Plasmodium falciparum PF3D7_0525100 (Long-chain-fatty-acid--CoA ligase)

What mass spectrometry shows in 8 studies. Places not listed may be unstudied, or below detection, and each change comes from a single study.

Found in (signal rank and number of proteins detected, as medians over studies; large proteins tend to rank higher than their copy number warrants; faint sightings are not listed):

asexual blood stage (Plasmodium falciparum with Homo sapiens) [#180 of 5900 (1 study)]
cultured cells [#150 of 3500 (3 studies, 87 to 360)]
stage V gametocytes [#250 of 2300 (1 study)]
gametocytes [#370 of 4300 (1 study)]
cultured cells (Plasmodium falciparum with Homo sapiens) [#620 of 2500 (1 study)]

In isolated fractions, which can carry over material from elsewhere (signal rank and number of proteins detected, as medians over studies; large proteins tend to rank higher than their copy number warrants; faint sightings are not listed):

gametocytes, 25-35% sucrose fraction [#200 of 1600 (1 study)]
gametocytes, 45-60% sucrose fraction [#280 of 1700 (1 study)]
gametocytes, 35-45% sucrose fraction [#300 of 1700 (1 study)]

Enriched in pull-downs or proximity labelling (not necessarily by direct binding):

rapalog vs no rapalog (C-terminal miniTurbo), in streptavidin pull-downs from asynchronous blood-stage Plasmodium falciparum parasites with endogenously tagged AP4 mu subunit and C-terminally fused miniTurbo: 2.4x (n=2)